At5g44360 (Berberine bridge enzyme-like 23) in Arabidopsis thaliana

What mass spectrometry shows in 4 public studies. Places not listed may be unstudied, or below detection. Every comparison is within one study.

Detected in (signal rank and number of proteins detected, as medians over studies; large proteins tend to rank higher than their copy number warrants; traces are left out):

- seed; #800 of 4400 (2 studies, 530 to 1100)
- dry seed; #850 of 2800 (1 study)

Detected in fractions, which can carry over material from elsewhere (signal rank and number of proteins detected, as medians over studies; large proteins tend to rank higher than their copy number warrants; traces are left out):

- seed, polysomes; #1300 of 5300 (1 study)
- seed, monosomes; #1500 of 6300 (1 study)

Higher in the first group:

- Cvi-0 vs Col-0, imbibed seeds, monosomal fraction — seeds of Arabidopsis thaliana accession Cvi-0 vs seeds of Arabidopsis thaliana accession Col-0 — 4.6× (n=3)
- Cvi-0 vs Col-0, imbibed seeds, polysomal fraction — seeds of Arabidopsis thaliana accession Cvi-0 vs seeds of Arabidopsis thaliana accession Col-0 — 6.1× (n=3)

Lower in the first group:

- imbibed (48 h) vs after-ripened seeds, monosomal fraction — seeds of Arabidopsis thaliana accession Col-0 — 3.5× (n=3)
- imbibed (48 h) vs freshly harvested seeds, polysomal fraction — seeds of Arabidopsis thaliana accession Col-0 — 9× (n=3)